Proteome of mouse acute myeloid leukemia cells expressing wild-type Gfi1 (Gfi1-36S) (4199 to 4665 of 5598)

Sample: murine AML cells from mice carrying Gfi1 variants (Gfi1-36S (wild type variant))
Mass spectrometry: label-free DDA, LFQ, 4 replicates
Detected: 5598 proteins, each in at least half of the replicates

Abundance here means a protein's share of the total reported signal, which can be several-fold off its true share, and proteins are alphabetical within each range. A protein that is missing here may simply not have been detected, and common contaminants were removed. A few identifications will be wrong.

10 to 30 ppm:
symbol	protein name
Acot13	Acyl-coenzyme A thioesterase 13
Afg3l1	Mitochondrial inner membrane m-AAA protease component AFG3L1
Akr1e2	1,5-anhydro-D-fructose reductase
Alg5	Dolichyl-phosphate beta-glucosyltransferase
Anln	Anillin
Ap4m1	AP-4 complex subunit mu-1
Arhgap31	Rho GTPase-activating protein 31
Arhgef37	Rho guanine nucleotide exchange factor 37
Arl3	ADP-ribosylation factor-like protein 3
Arl8b	ADP-ribosylation factor-like protein 8B
Atr	Serine/threonine-protein kinase ATR
Atxn2	Ataxin-2
Bag3	BAG family molecular chaperone regulator 3
Brap	BRCA1-associated protein
Casq1	Calsequestrin-1
Ccnb1	G2/mitotic-specific cyclin-B1
Cks1b	Cyclin-dependent kinases regulatory subunit 1
Clec12a	C-type lectin domain family 12 member A
Cnot8	CCR4-NOT transcription complex subunit 8
Col6a3	Collagen alpha-3(VI) chain
Coq3	Ubiquinone biosynthesis O-methyltransferase, mitochondrial
Ctu1	Cytoplasmic tRNA 2-thiolation protein 1
Cyld	Ubiquitin carboxyl-terminal hydrolase CYLD
Ddx31	ATP-dependent DNA helicase DDX31
Dennd1a	DENN domain-containing protein 1A
Dnajc5	DnaJ homolog subfamily C member 5
Dpagt1	UDP-N-acetylglucosamine--dolichyl-phosphate N-acetylglucosaminephosphotransferase
Dusp23	Dual specificity protein phosphatase 23
Eif4enif1	Eukaryotic translation initiation factor 4E transporter
Elp4	Elongator complex protein 4
Fanca	Fanconi anemia group A protein homolog
Fbxo3	F-box only protein 3
Focad	Focadhesin
Gbp5	Guanylate-binding protein 5
Gca	Grancalcin
Gemin2	Gem-associated protein 2
Hacl1	2-hydroxyacyl-CoA lyase 1
Haus6	HAUS augmin-like complex, subunit 6
Hdac4	Histone deacetylase 4
Hsbp1	Heat shock factor-binding protein 1
Ing3	Inhibitor of growth protein 3
Irak1	Interleukin-1 receptor-associated kinase 1
Irak3	Interleukin-1 receptor-associated kinase 3
Isg15	Ubiquitin-like protein ISG15
Lrba	Lipopolysaccharide-responsive and beige-like anchor protein
Lztfl1	Leucine zipper transcription factor-like protein 1
Macrod1	ADP-ribose glycohydrolase MACROD1
Marchf5	E3 ubiquitin-protein ligase MARCHF5
Mfn2	Mitofusin-2
Micos13	MICOS complex subunit MIC13
Mkln1	Muskelin
Mmgt1	ER membrane protein complex subunit 5
Mob2	MOB kinase activator 2
Mrpl19	Large ribosomal subunit protein bL19m
Mrpl27	Large ribosomal subunit protein bL27m
Mrpl47	Large ribosomal subunit protein uL29m
Mrpl53	Large ribosomal subunit protein mL53
Mrps15	Small ribosomal subunit protein uS15m
Mtnd1	NADH-ubiquinone oxidoreductase chain 1
Mydgf	Myeloid-derived growth factor
Naaa	N-acylethanolamine-hydrolyzing acid amidase
Nckipsd	NCK-interacting protein with SH3 domain
Necap1	Adaptin ear-binding coat-associated protein 1
Nxn	Nucleoredoxin
Oxa1l	Mitochondrial inner membrane protein OXA1L
Parp8	Protein mono-ADP-ribosyltransferase PARP8
Paxx	Protein PAXX
Pdcd2	Programmed cell death protein 2
Pdk1	[Pyruvate dehydrogenase (acetyl-transferring)] kinase isozyme 1, mitochondrial
Pdp1	[Pyruvate dehydrogenase [acetyl-transferring]]-phosphatase 1, mitochondrial
Pgrmc1	Membrane-associated progesterone receptor component 1
Phf14	PHD finger protein 14
Pmvk	Phosphomevalonate kinase
Prmt9	Protein arginine N-methyltransferase 9
Rab24	Ras-related protein Rab-24
Rad54l2	Helicase ARIP4
Rcl1	RNA 3'-terminal phosphate cyclase-like protein
Rilpl2	RILP-like protein 2
Rusf1	RUS family member 1
Selenoo	Protein adenylyltransferase SelO, mitochondrial
Senp3	Sentrin-specific protease 3
Serpinb9	Leukocyte elastase inhibitor
Sgpp1	Sphingosine-1-phosphate phosphatase 1
Slc35f6	Solute carrier family 35 member F6
Slc39a7	Zinc transporter SLC39A7
Sp140	Sp140 nuclear body protein
Tfeb	Transcription factor EB
Thap11	THAP domain-containing protein 11
Tlk2	Serine/threonine-protein kinase tousled-like 2
Tma16	Translation machinery-associated protein 16
Tmem63a	Mechanosensitive cation channel TMEM63A
Trim14	Tripartite motif-containing protein 14
Trim21	E3 ubiquitin-protein ligase TRIM21
Txndc16	Thioredoxin domain-containing protein 16
Ube2g2	Ubiquitin-conjugating enzyme E2 G2
Ube2t	Ubiquitin-conjugating enzyme E2 T
Ubr1	E3 ubiquitin-protein ligase UBR1
Uevld	Ubiquitin-conjugating enzyme E2 variant 3
Utp25	U3 small nucleolar RNA-associated protein 25 homolog
Vamp4	Vesicle-associated membrane protein 4
Vkorc1	Vitamin K epoxide reductase complex subunit 1
Wwp2	NEDD4-like E3 ubiquitin-protein ligase WWP2
Yif1b	Protein YIF1B
Ypel5	Protein yippee-like 5
Zng1	Zinc-regulated GTPase metalloprotein activator 1

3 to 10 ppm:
symbol	protein name
Abca9	ATP-binding cassette sub-family A member 9
Abcb8	Mitochondrial potassium channel ATP-binding subunit
Abhd10	Palmitoyl-protein thioesterase ABHD10, mitochondrial
Acad11	Acyl-CoA dehydrogenase family member 11
Acot8	Acyl-coenzyme A thioesterase 8
Acp5	Tartrate-resistant acid phosphatase type 5
Adcy7	Adenylate cyclase type 7
Akap1	A-kinase anchor protein 1, mitochondrial
Alg1	Chitobiosyldiphosphodolichol beta-mannosyltransferase
Alg8	Dolichyl pyrophosphate Glc1Man9GlcNAc2 alpha-1,3-glucosyltransferase
Alkbh3	Alpha-ketoglutarate-dependent dioxygenase alkB homolog 3
Amfr	E3 ubiquitin-protein ligase AMFR
Angel2	Protein angel homolog 2
Ankrd10	Ankyrin repeat domain-containing protein 10
Ankzf1	tRNA endonuclease ANKZF1
Apba1	Amyloid-beta A4 precursor protein-binding family A member 1
Apoo	MICOS complex subunit Mic26
App	Amyloid-beta precursor protein
Arl6ip6	ADP-ribosylation factor-like protein 6-interacting protein 6
Atad5	ATPase family AAA domain-containing protein 5
Atm	Serine-protein kinase ATM
Atp13a2	Polyamine-transporting ATPase 13A2
Atp2b4	Plasma membrane calcium-transporting ATPase 4
Atpaf2	ATP synthase mitochondrial F1 complex assembly factor 2
B3galt6	Beta-1,3-galactosyltransferase 6
Bcl2	Apoptosis regulator Bcl-2
Bin3	Bridging integrator 3
Bloc1s1	Biogenesis of lysosome-related organelles complex 1 subunit 1
Bloc1s3	Biogenesis of lysosome-related organelles complex 1 subunit 3
Bmx	Cytoplasmic tyrosine-protein kinase BMX
Borcs5	BLOC-1-related complex subunit 5
Brd9	Bromodomain-containing protein 9
Bsdc1	BSD domain-containing protein 1
Bud13	BUD13 homolog
Cactin	Splicing factor Cactin
Camk1d	Calcium/calmodulin-dependent protein kinase type 1D
Camkk2	Calcium/calmodulin-dependent protein kinase kinase 2
Casc3	Protein CASC3
Cask	Peripheral plasma membrane protein CASK
Casp9	Caspase-9
Cbr4	3-oxoacyl-[acyl-carrier-protein] reductase
Ccdc51	Mitochondrial potassium channel
Ccdc88c	Protein Daple
Ccdc97	Coiled-coil domain-containing protein 97
Ccnh	Cyclin-H
Cd1d1/Cd1d2	Antigen-presenting glycoprotein CD1d1
Cdc27	Cell division cycle protein 27 homolog
Cdc45	Cell division control protein 45 homolog
Cdipt	CDP-diacylglycerol--inositol 3-phosphatidyltransferase
Cdk5rap2	CDK5 regulatory subunit-associated protein 2
Ceacam1	Cell adhesion molecule CEACAM1
Cebpg	CCAAT/enhancer-binding protein gamma
Cenpc	Centromere protein C
Cep63	Centrosomal protein of 63 kDa
Cep97	Centrosomal protein of 97 kDa
Cfap36	Cilia- and flagella-associated protein 36
Chek2	Serine/threonine-protein kinase Chk2
Chid1	Chitinase domain-containing protein 1
Chkb	Choline/ethanolamine kinase
Chmp2b	Charged multivesicular body protein 2b
Chtf8	Chromosome transmission fidelity protein 8 homolog
Chuk	Inhibitor of nuclear factor kappa-B kinase subunit alpha
Cic	Protein capicua homolog
Ciz1	CDKN1A interacting zinc finger protein 1
Clp1	Polyribonucleotide 5'-hydroxyl-kinase Clp1
Clybl	Citramalyl-CoA lyase, mitochondrial
Cnnm3	Metal transporter CNNM3
Cog6	Conserved oligomeric Golgi complex subunit 6
Crebbp	Histone lysine acetyltransferase CREBBP
Cryz	Quinone oxidoreductase
Csnk1g3	Casein kinase I isoform gamma-3
Cuedc2	CUE domain-containing protein 2
Cwc25	Pre-mRNA-splicing factor CWC25 homolog
Dcaf1	DDB1- and CUL4-associated factor 1
Dcaf11	DDB1- and CUL4-associated factor 11
Dcp2	m7GpppN-mRNA hydrolase
Dcun1d5	DCN1-like protein 5
Dda1	DET1- and DDB1-associated protein 1
Ddx50	ATP-dependent RNA helicase DDX50
Dennd1c	DENN domain-containing protein 1C
Dhx34	Probable ATP-dependent RNA helicase DHX34
Dhx58	ATP-dependent RNA helicase DHX58
Dnajc17	DnaJ homolog subfamily C member 17
Dph1	2-(3-amino-3-carboxypropyl)histidine synthase subunit 1
Dpy19l1	Protein C-mannosyl-transferase DPY19L1
DSCC1	Sister chromatid cohesion protein DCC1
Dst	Dystonin
Dtnbp1	Dysbindin
Ear2	Eosinophil cationic protein 2
Ebf2	Transcription factor COE2
Eif4e2	Eukaryotic translation initiation factor 4E type 2
Epg5	Ectopic P granules protein 5 homolog
Ercc3	General transcription and DNA repair factor IIH helicase/translocase subunit XPB
Ergic3	Endoplasmic reticulum-Golgi intermediate compartment protein 3
Ess2	Splicing factor ESS-2 homolog
F8a1	40-kDa huntingtin-associated protein
Fabp4	Fatty acid-binding protein, adipocyte
Fahd1	Oxaloacetate tautomerase FAHD1, mitochondrial
Fam111a	Serine protease FAM111A
Fam3a	Protein FAM3A
Fancd2	Fanconi anemia group D2 protein homolog
Fbxo7	F-box only protein 7
Fcgrt	IgG receptor FcRn large subunit p51
Fgd4	FYVE, RhoGEF and PH domain-containing protein 4
Fgfr1op2	FGFR1 oncogene partner 2 homolog
Fiz1	Flt3-interacting zinc finger protein 1
Fndc3a	Fibronectin type-III domain-containing protein 3A
Fndc3b	Fibronectin type III domain-containing protein 3B
Fntb	Protein farnesyltransferase subunit beta
Folr1	Folate receptor alpha
Foxred1	FAD-dependent oxidoreductase domain-containing protein 1
Fuca1	Tissue alpha-L-fucosidase
Fuca2	Plasma alpha-L-fucosidase
Fuom	Fucose mutarotase
Gba2	Non-lysosomal glucosylceramidase
Gga3	ADP-ribosylation factor-binding protein GGA3
Gmeb1	Glucocorticoid modulatory element-binding protein 1
Gnpat	Dihydroxyacetone phosphate acyltransferase
Gnpda2	Glucosamine-6-phosphate deaminase 2
Golm1	Golgi membrane protein 1
Golph3l	Golgi phosphoprotein 3-like
Grcc10	Protein C10
Gtf2a2	Transcription initiation factor IIA subunit 2
Gtf3c3	General transcription factor IIIC, polypeptide 3
Guf1	Translation factor Guf1, mitochondrial
Gzma	Granzyme A
H2-Ab1	H-2 class II histocompatibility antigen, A beta chain
H2-T23	H-2 class I histocompatibility antigen, D-37 alpha chain
Hars2	Histidine--tRNA ligase, mitochondrial
Haus3	HAUS augmin-like complex subunit 3
Hdac5	Histone deacetylase 5
Herc1	HECT-type E3 ubiquitin transferase
Hikeshi	Protein Hikeshi
Hint3	Adenosine 5'-monophosphoramidase HINT3
Hmces	Abasic site processing protein HMCES
Hnmt	Histamine N-methyltransferase
Hps5	BLOC-2 complex member HPS5
Hycc1	Hyccin
Idua	Alpha-L-iduronidase
Ifnar2	Interferon alpha/beta receptor 2
Ift22	Intraflagellar transport protein 22 homolog
Ighmbp2	DNA-binding protein SMUBP-2
Il3ra	Interleukin-3 receptor subunit alpha
Ints12	Integrator complex subunit 12
Iqsec1	IQ motif and SEC7 domain-containing protein 1
Isca2	Iron-sulfur cluster assembly 2 homolog, mitochondrial
Itpr2	Inositol 1,4,5-trisphosphate-gated calcium channel ITPR2
Itprip	Inositol 1,4,5-trisphosphate receptor-interacting protein
Jmjd6	Bifunctional arginine demethylase and lysyl-hydroxylase JMJD6
Katnb1	Katanin p80 WD40 repeat-containing subunit B1
Kdm5a	Lysine-specific demethylase 5A
Khnyn	Protein KHNYN
Klc2	Kinesin light chain 2
Klf13	Krueppel-like factor 13
Kmt5c	Histone-lysine N-methyltransferase KMT5C
Letmd1	LETM1 domain-containing protein 1
Lias	Lipoyl synthase, mitochondrial
Lima1	LIM domain and actin-binding protein 1
Lmf1	Lipase maturation factor 1
Lpcat3	Lysophospholipid acyltransferase 5
Lrrk1	Leucine-rich repeat serine/threonine-protein kinase 1
Lrrk2	Leucine-rich repeat serine/threonine-protein kinase 2
Ly75	Lymphocyte antigen 75
Ly86	Lymphocyte antigen 86
Map2k6	Dual specificity mitogen-activated protein kinase kinase 6
Map2k7	Dual specificity mitogen-activated protein kinase kinase 7
Map3k3	Mitogen-activated protein kinase kinase kinase 3
Map3k7	Mitogen-activated protein kinase kinase kinase 7
Mapk7	Mitogen-activated protein kinase 7
Mapk8	Mitogen-activated protein kinase 8
Mapk9	Mitogen-activated protein kinase 9
Mbnl3	Muscleblind-like protein 3
Med11	Mediator of RNA polymerase II transcription subunit 11
Med19	Mediator of RNA polymerase II transcription subunit 19
Med20	Mediator of RNA polymerase II transcription subunit 20
Med31	Mediator of RNA polymerase II transcription subunit 31
Med4	Mediator of RNA polymerase II transcription subunit 4
Mettl26	Methyltransferase-like 26
Micall2	MICAL-like protein 2
Micos10	MICOS complex subunit Mic10
Mien1	Migration and invasion enhancer 1
Minpp1	Multiple inositol polyphosphate phosphatase 1
Mitd1	MIT domain-containing protein 1
Mllt1	Btk-PH-domain binding protein
Mnat1	CDK-activating kinase assembly factor MAT1
Mocs1	Molybdenum cofactor biosynthesis protein 1
Mphosph8	M-phase phosphoprotein 8
Mrpl14	Large ribosomal subunit protein uL14m
Mrpl16	Large ribosomal subunit protein uL16m
Mrpl21	Large ribosomal subunit protein bL21m
Mrpl22	Large ribosomal subunit protein uL22m
Mrpl32	Large ribosomal subunit protein bL32m
Mrpl40	Large ribosomal subunit protein mL40
Mrpl41	Large ribosomal subunit protein mL41
Mrpl48	Large ribosomal subunit protein mL48
Mrpl9	Large ribosomal subunit protein bL9m
Mrps11	Small ribosomal subunit protein uS11m
Mrps17	Small ribosomal subunit protein uS17m
Mrps6	Small ribosomal subunit protein bS6m
Mrrf	Ribosome-recycling factor, mitochondrial
Mrtfb	Myocardin-related transcription factor B
Msmo1	Methylsterol monooxygenase 1
Naa35	N-alpha-acetyltransferase 35, NatC auxiliary subunit
Nacc1	Nucleus accumbens-associated protein 1
Naf1	H/ACA ribonucleoprotein complex non-core subunit NAF1
Ncoa2	Nuclear receptor coactivator 2
Ndufa3	NADH dehydrogenase [ubiquinone] 1 alpha subcomplex subunit 3
Neb	Nebulin
Nedd4l	E3 ubiquitin-protein ligase NEDD4-like
Nemp1	Nuclear envelope integral membrane protein 1
Nfic	Nuclear factor 1 C-type
Nfyb	Nuclear transcription factor Y subunit beta
Nr2c2	Nuclear receptor subfamily 2 group C member 2
Nrbf2	Nuclear receptor-binding factor 2
Nubpl	Iron-sulfur cluster transfer protein NUBPL
Nudt9	ADP-ribose pyrophosphatase, mitochondrial
Ogfrl1	Opioid growth factor receptor-like protein 1
Orc1	Origin recognition complex subunit 1
Orc3	Origin recognition complex subunit 3
Osbpl3	Oxysterol-binding protein-related protein 3
Osbpl7	Oxysterol-binding protein
P01878	Ig alpha chain C region
Parl	Presenilin-associated rhomboid-like protein, mitochondrial
Parp4	Protein mono-ADP-ribosyltransferase PARP4
Paxip1	PAX-interacting protein 1
Pde4d	3',5'-cyclic-AMP phosphodiesterase 4D
Pdlim2	PDZ and LIM domain protein 2
Pex39	Peroxisomal biogenesis factor 39
Pglyrp1	Peptidoglycan recognition protein 1
Pgpep1	Pyroglutamyl-peptidase 1
Phactr2	Phosphatase and actin regulator
Pias1	E3 SUMO-protein ligase PIAS1
Piezo1	Piezo-type mechanosensitive ion channel component 1
Pikfyve	1-phosphatidylinositol 3-phosphate 5-kinase
Pithd1	PITH domain-containing protein 1
Plekha2	Pleckstrin homology domain-containing family A member 2
Plekhf1	Pleckstrin homology domain-containing family F member 1
Plekhm1	Pleckstrin homology domain-containing family M member 1
Plk1	Serine/threonine-protein kinase PLK1
Pofut2	GDP-fucose protein O-fucosyltransferase 2
Poglut2	Protein O-glucosyltransferase 2
Pold4	DNA polymerase delta subunit 4
Polr1f	DNA-directed RNA polymerase I subunit RPA43
Polr2m	DNA-directed RNA polymerase II subunit GRINL1A
Polr3c	DNA-directed RNA polymerase III subunit RPC3
Pon3	Serum paraoxonase/lactonase 3
Pop4	Ribonuclease P protein subunit p29
Prc1	Protein regulator of cytokinesis 1
Pten	Phosphatidylinositol 3,4,5-trisphosphate 3-phosphatase and dual-specificity protein phosphatase PTEN
Pxk	PX domain-containing protein kinase-like protein
Pxylp1	2-phosphoxylose phosphatase 1
Q3U6N9	UPF0488 protein C8orf33 homolog
Q8BGC1	UPF0489 protein C5orf22 homolog
Q8K039	Uncharacterized protein KIAA1143 homolog
Q8VE95	UPF0598 protein C8orf82 homolog
Q9DAY5	UPF0669 protein C6orf120 homolog
Qpctl	Glutaminyl-peptide cyclotransferase-like protein
Raf1	RAF proto-oncogene serine/threonine-protein kinase
Rap1gap2	Rap1 GTPase-activating protein 2
Rap2b	Ras-related protein Rap-2b
Rbbp9	Serine hydrolase RBBP9
Rbms1	RNA-binding motif, single-stranded-interacting protein 1
Recql5	ATP-dependent DNA helicase Q5
Rictor	Rapamycin-insensitive companion of mTOR
Rigi	Antiviral innate immune response receptor RIG-I
Rimoc1	RAB7A-interacting MON1-CCZ1 complex subunit 1
Riok1	Serine/threonine-protein kinase RIO1
Ripor1	Rho family-interacting cell polarization regulator 1
Rmc1	Regulator of MON1-CCZ1 complex
Rmnd5a	E3 ubiquitin-protein ligase RMND5A
Rnf25	E3 ubiquitin-protein ligase RNF25
Rras/Rras2	Ras-related protein R-Ras
Runx3	Runt-related transcription factor 3
Rwdd4	RWD domain-containing protein 4
Sccpdh	Saccharopine dehydrogenase-like oxidoreductase
Sdhaf4	Succinate dehydrogenase assembly factor 4, mitochondrial
Sec24a	Protein transport protein Sec24A
Secisbp2	Selenocysteine insertion sequence-binding protein 2
Serpina1c/Serpina1a	Alpha-1-antitrypsin 1-3
Setdb1	Histone-lysine N-methyltransferase SETDB1
Sgf29	SAGA-associated factor 29
Siglec12	Sialic acid-binding Ig-like lectin 12
Sigmar1	Sigma non-opioid intracellular receptor 1
Sinhcaf	SIN3-HDAC complex-associated factor
Slc12a6	Solute carrier family 12 member 6
Slc25a51	Mitochondrial nicotinamide adenine dinucleotide transporter SLC25A51
Slc27a4	Long-chain fatty acid transport protein 4
Slc29a1	Equilibrative nucleoside transporter 1
Slc33a1	Acetyl-coenzyme A transporter 1
Slc35b2	Adenosine 3'-phospho 5'-phosphosulfate transporter 1
Slc35e1	Solute carrier family 35 member E1
Smpd2	Sphingomyelin phosphodiesterase 2
Snx15	Sorting nexin-15
Snx7	Sorting nexin-7
Sos1	Son of sevenless homolog 1
Spc25	Kinetochore protein Spc25
Spg11	Spatacsin
Spin1	Spindlin-1
Spty2d1	Protein SPT2 homolog
Ssna1	Microtubule nucleation factor SSNA1
Stap1	Signal-transducing adaptor protein 1
Steap3	Metalloreductase STEAP3
Steep1	STING ER exit protein
Stfa3	Stefin-3
Stim2	Stromal interaction molecule 2
Stk11ip	Serine/threonine-protein kinase 11-interacting protein
Stk16	Serine/threonine-protein kinase 16
Stk3	Serine/threonine-protein kinase 3
Stx2	Syntaxin-2
Sumf1	Formylglycine-generating enzyme
Taf12	Transcription initiation factor TFIID subunit 12
Taf5l	TAF5-like RNA polymerase II p300/CBP-associated factor-associated factor 65 kDa subunit 5L
Tapt1	Transmembrane anterior posterior transformation protein 1
Tbc1d1	TBC1 domain family member 1
Tbc1d31	TBC1 domain family member 31
Tcf4	Transcription factor 4
Tdp2	Tyrosyl-DNA phosphodiesterase 2
Tdrd7	Tudor domain-containing protein 7
Tex264	Testis-expressed protein 264 homolog
Tfb1m	Dimethyladenosine transferase 1, mitochondrial
Tfdp1	Transcription factor Dp-1
Tiam1	Rho guanine nucleotide exchange factor TIAM1
Timm17b	Mitochondrial import inner membrane translocase subunit Tim17-B
Tm9sf1	Transmembrane 9 superfamily member 1
Tmem209	Transmembrane protein 209
Tnfaip2	Tumor necrosis factor alpha-induced protein 2
Tnrc6b	Trinucleotide repeat-containing gene 6B protein
Tonsl	Tonsoku-like protein
Trappc2	Trafficking protein particle complex subunit 2
Triap1	TP53-regulated inhibitor of apoptosis 1
Trim16	Tripartite motif-containing protein 16
Trim26	Tripartite motif-containing protein 26
Trim59	Tripartite motif-containing protein 59
Trp53rka	non-specific serine/threonine protein kinase
Trps1	Zinc finger transcription factor Trps1
Tsen54	tRNA-splicing endonuclease subunit Sen54
Ttc33	Tetratricopeptide repeat protein 33
Ttc39c	Tetratricopeptide repeat protein 39C
Tti1	TELO2-interacting protein 1 homolog
Txndc11	Thioredoxin domain-containing protein 11
Txnl4a	Thioredoxin-like protein 4A
Ubash3b	Ubiquitin-associated and SH3 domain-containing protein B
Ube2j1	Ubiquitin-conjugating enzyme E2 J1
Ube2s	Ubiquitin-conjugating enzyme E2 S
Usf2	Upstream stimulatory factor 2
Usp38	Ubiquitin carboxyl-terminal hydrolase 38
Vti1a	Vesicle transport through interaction with t-SNAREs homolog 1A
Wdr45	WD repeat domain phosphoinositide-interacting protein 4
Wrnip1	ATPase WRNIP1
Yju2	Splicing factor YJU2
Zcchc4	rRNA N(6)-adenosine-methyltransferase ZCCHC4
Zdbf2	DBF4-type zinc finger-containing protein 2 homolog
Zfand6	AN1-type zinc finger protein 6
Zfp384	Zinc finger protein 384
Zfp62	Zinc finger protein 62
Zgpat	Zinc finger CCCH-type with G patch domain-containing protein
Zmym3	Zinc finger MYM-type protein 3
Zmym4	Zinc finger MYM-type protein 4
Znf574	Zinc finger protein 574
Znf771	Zinc finger protein 771
Znrd2	Protein ZNRD2
Zyg11b	Protein zyg-11 homolog B